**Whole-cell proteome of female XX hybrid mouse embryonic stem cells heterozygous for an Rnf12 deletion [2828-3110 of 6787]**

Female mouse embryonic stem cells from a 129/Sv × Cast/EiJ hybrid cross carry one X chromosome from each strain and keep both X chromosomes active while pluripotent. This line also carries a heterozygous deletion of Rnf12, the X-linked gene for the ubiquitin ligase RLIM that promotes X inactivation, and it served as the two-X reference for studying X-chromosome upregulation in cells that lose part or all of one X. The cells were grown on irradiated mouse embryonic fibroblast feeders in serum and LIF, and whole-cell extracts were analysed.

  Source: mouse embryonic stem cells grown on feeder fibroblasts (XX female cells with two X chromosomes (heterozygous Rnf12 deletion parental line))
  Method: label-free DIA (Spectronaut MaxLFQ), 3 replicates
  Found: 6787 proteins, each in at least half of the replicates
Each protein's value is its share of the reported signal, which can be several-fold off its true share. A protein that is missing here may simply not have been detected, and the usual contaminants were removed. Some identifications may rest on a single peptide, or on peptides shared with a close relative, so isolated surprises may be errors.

2828. Ahcyl1; 17 ppm
2829. Ptprk; 17 ppm
2830. Otud6b; 17 ppm
2831. Cadm1; 17 ppm
2832. Mrps16; 17 ppm
2833. Tmem97; 17 ppm
2834. Ube2z; 17 ppm
2835. Cbll1; 17 ppm
2836. Rpp38; 17 ppm
2837. Med23; 17 ppm
2838. Chp1; 17 ppm
2839. Ube2d2; 17 ppm
2840. Spcs3; 17 ppm
2841. Pex13; 17 ppm
2842. Nup42; 17 ppm
2843. Mprip; 17 ppm
2844. Tefm; 17 ppm
2845. Abi1; 17 ppm
2846. Eno2; 17 ppm, detected in 2 of 3
2847. Setd3; 17 ppm
2848. Aff4; 17 ppm
2849. Napg; 17 ppm
2850. Esco2; 17 ppm
2851. Med15; 17 ppm
2852. Gnl1; 17 ppm
2853. Hspa1b/Hspa1a; 17 ppm
2854. Mgat2; 17 ppm
2855. Ppil3; 17 ppm
2856. Tnc; 17 ppm
2857. Ephb3; 17 ppm
2858. Jpt1; 16 ppm
2859. Senp1; 16 ppm
2860. Gpx7; 16 ppm
2861. Epcam; 16 ppm
2862. Sh3bgrl3; 16 ppm
2863. Emsy; 16 ppm
2864. Luzp1; 16 ppm
2865. Arpc5; 16 ppm
2866. Pcca; 16 ppm
2867. Tbl1xr1; 16 ppm
2868. Samd1; 16 ppm
2869. Prorp; 16 ppm
2870. Adi1; 16 ppm
2871. Rnf20; 16 ppm
2872. Stx18; 16 ppm
2873. Eps15; 16 ppm
2874. Cask; 16 ppm
2875. Pfdn4; 16 ppm
2876. Slc27a4; 16 ppm
2877. Anapc7; 16 ppm
2878. Trmt1; 16 ppm
2879. Lamtor2; 16 ppm
2880. Mccc2; 16 ppm
2881. Ect2; 16 ppm
2882. Mcm10; 16 ppm
2883. Lamb2; 16 ppm
2884. Dohh; 16 ppm
2885. Dmtn; 16 ppm
2886. Plscr1; 16 ppm
2887. Fnta; 16 ppm
2888. Upf3b; 16 ppm
2889. Ampd2; 16 ppm
2890. Mrps11; 16 ppm
2891. Cnpy4; 16 ppm
2892. Igsf8; 16 ppm
2893. Ndufb9; 16 ppm
2894. Rab3gap2; 16 ppm
2895. Btaf1; 16 ppm
2896. Wdtc1; 16 ppm
2897. Ndufaf7; 16 ppm
2898. Lrch4; 16 ppm
2899. Dynlrb1; 16 ppm
2900. Ctdspl2; 16 ppm
2901. Nktr; 16 ppm
2902. Lpp; 16 ppm
2903. Kif15; 16 ppm
2904. Dcps; 16 ppm
2905. Ankhd1; 16 ppm
2906. Capn2; 16 ppm
2907. Tmsb4x; 16 ppm
2908. Hacd3; 16 ppm
2909. Thumpd3; 16 ppm
2910. Ufm1; 16 ppm
2911. Shroom2; 16 ppm
2912. Rock2; 16 ppm
2913. Mvp; 16 ppm
2914. Kdm5a; 16 ppm
2915. Ctps2; 16 ppm
2916. Ppp2r5a; 16 ppm
2917. Tbl1x; 16 ppm
2918. Gprasp1; 16 ppm
2919. Tdp2; 16 ppm
2920. Tor1b; 15 ppm
2921. Ppm1a; 15 ppm
2922. Impa2; 15 ppm
2923. Dnajc21; 15 ppm
2924. Ppt2; 15 ppm
2925. Pdcd2; 15 ppm
2926. Mff; 15 ppm
2927. Mark3; 15 ppm
2928. Snx9; 15 ppm
2929. Vps72; 15 ppm
2930. Med14; 15 ppm
2931. Ldlr; 15 ppm
2932. Qser1; 15 ppm
2933. Itga3; 15 ppm
2934. Sfxn3; 15 ppm
2935. Anapc2; 15 ppm
2936. Arhgef2; 15 ppm
2937. Nefm; 15 ppm
2938. Ttc27; 15 ppm
2939. Pdcl3; 15 ppm
2940. Tbl2; 15 ppm
2941. Nbas; 15 ppm
2942. Trmt2a; 15 ppm
2943. Sparc; 15 ppm
2944. Guk1; 15 ppm
2945. Pycard; 15 ppm
2946. Cenpc; 15 ppm
2947. Dsg2; 15 ppm
2948. Crot; 15 ppm
2949. Fads1; 15 ppm
2950. Tigar; 15 ppm
2951. Ubp1; 15 ppm
2952. Impa1; 15 ppm
2953. Aco1; 15 ppm
2954. Sfswap; 15 ppm
2955. Sema4b; 15 ppm
2956. Sms; 15 ppm
2957. AU018091; 15 ppm
2958. Pkn1; 15 ppm
2959. Phf14; 15 ppm
2960. Acad12; 15 ppm
2961. Sdc1; 15 ppm
2962. Hsd17b14; 15 ppm
2963. Mrpl10; 15 ppm
2964. Mpi; 15 ppm
2965. Mrps18a; 15 ppm
2966. Prr12; 15 ppm
2967. Gm14399; 15 ppm
2968. Mycbp; 15 ppm
2969. Grm1; 15 ppm
2970. Ooep; 15 ppm
2971. Apobec3; 15 ppm
2972. Cwf19l2; 15 ppm
2973. Dst; 15 ppm
2974. Washc4; 15 ppm
2975. Mmtag2; 15 ppm
2976. Inpp5f; 15 ppm
2977. Tbc1d13; 15 ppm
2978. Mtcl1; 15 ppm
2979. Top3b; 15 ppm
2980. Kif18b; 15 ppm
2981. Abcf3; 15 ppm
2982. Epn2; 15 ppm
2983. Phf11; 15 ppm
2984. Hm13; 15 ppm
2985. Zfp980; 15 ppm
2986. Flii; 15 ppm
2987. Ccnh; 15 ppm
2988. Nde1; 15 ppm
2989. Timm10b; 15 ppm
2990. Trh; 15 ppm
2991. Rbmx2; 15 ppm
2992. Med24; 15 ppm
2993. Pccb; 15 ppm
2994. Abca6; 15 ppm
2995. Ctsl; 15 ppm
2996. Abcc1; 15 ppm
2997. Aga; 15 ppm
2998. Cisd2; 14 ppm
2999. Phf8; 14 ppm
3000. Prmt3; 14 ppm
3001. Zfpl1; 14 ppm
3002. Cfap20; 14 ppm
3003. Golga4; 14 ppm
3004. Cirbp; 14 ppm
3005. Birc5; 14 ppm
3006. Cd2ap; 14 ppm
3007. Pik3r4; 14 ppm
3008. Kin; 14 ppm
3009. Ube2s; 14 ppm
3010. Trmt6; 14 ppm
3011. Dgcr8; 14 ppm
3012. Taf1; 14 ppm
3013. Znf830; 14 ppm
3014. Ints2; 14 ppm
3015. Setd1a; 14 ppm
3016. Tpp1; 14 ppm
3017. Ctdp1; 14 ppm
3018. Reep5; 14 ppm
3019. Uchl3; 14 ppm
3020. Ntmt1; 14 ppm
3021. Galnt2; 14 ppm
3022. Mtcl2; 14 ppm
3023. Tmem87a; 14 ppm
3024. Gga3; 14 ppm
3025. Nt5c3b; 14 ppm
3026. Osbp; 14 ppm
3027. Dennd5b; 14 ppm, detected in 2 of 3
3028. Smurf1; 14 ppm
3029. Gap43; 14 ppm
3030. Pak4; 14 ppm
3031. Fpgs; 14 ppm
3032. Ap3m1; 14 ppm
3033. Aldh3a2; 14 ppm
3034. Rcor1; 14 ppm
3035. Rpp14; 14 ppm
3036. Snap47; 14 ppm
3037. Tfe3; 14 ppm
3038. Rai14; 14 ppm
3039. Sec62; 14 ppm
3040. Sar1b; 14 ppm
3041. Sdhc; 14 ppm
3042. Tma7; 14 ppm, detected in 2 of 3
3043. Wasf2; 14 ppm
3044. Pus1; 14 ppm
3045. Cnot11; 14 ppm
3046. Pofut1; 14 ppm
3047. Flot2; 14 ppm
3048. Epb41l5; 14 ppm
3049. Slc7a1; 14 ppm
3050. Itgav; 14 ppm
3051. Ppfia1; 14 ppm
3052. Pecam1; 14 ppm
3053. Os9; 14 ppm
3054. Pi4k2a; 14 ppm
3055. Tcf25; 14 ppm
3056. Nxt1; 14 ppm
3057. Mrpl52; 14 ppm
3058. Dnaaf5; 14 ppm
3059. Vwa8; 14 ppm
3060. Pxdn; 14 ppm
3061. Zfp936; 14 ppm
3062. Spint1; 14 ppm
3063. Numb; 14 ppm
3064. Dnttip1; 14 ppm
3065. Nemf; 14 ppm
3066. Stxbp2; 14 ppm
3067. Patz1; 14 ppm
3068. Cbr3; 14 ppm
3069. Cwf19l1; 14 ppm
3070. Timm29; 14 ppm
3071. Exosc1; 14 ppm
3072. D1Pas1; 14 ppm
3073. Nipsnap2; 14 ppm
3074. Ptgr1; 14 ppm
3075. Klf4; 14 ppm
3076. Gins2; 14 ppm
3077. Cks1b; 14 ppm
3078. Pitpna; 14 ppm
3079. Acot1; 14 ppm
3080. Usp4; 14 ppm
3081. Tacc3; 14 ppm
3082. Nipsnap3b; 14 ppm
3083. Atp6v0c; 14 ppm
3084. Gnpnat1; 14 ppm
3085. Timm21; 14 ppm
3086. Hjurp; 14 ppm
3087. Mcfd2; 14 ppm
3088. Tyms; 14 ppm
3089. Dpp7; 14 ppm
3090. Lgmn; 14 ppm
3091. Casp3; 14 ppm
3092. Efl1; 14 ppm
3093. Slc4a1ap; 13 ppm
3094. Mettl3; 13 ppm
3095. P4ha2; 13 ppm
3096. Naa35; 13 ppm
3097. Ercc2; 13 ppm
3098. Rrn3; 13 ppm
3099. Adnp2; 13 ppm
3100. Usp28; 13 ppm
3101. Cox15; 13 ppm
3102. Gnb1; 13 ppm
3103. Pdxdc1; 13 ppm
3104. Nfatc2ip; 13 ppm
3105. Sec24b; 13 ppm
3106. Hexa; 13 ppm
3107. Scfd2; 13 ppm
3108. Atp6v1d; 13 ppm
3109. Rtf1; 13 ppm
3110. Arid1b; 13 ppm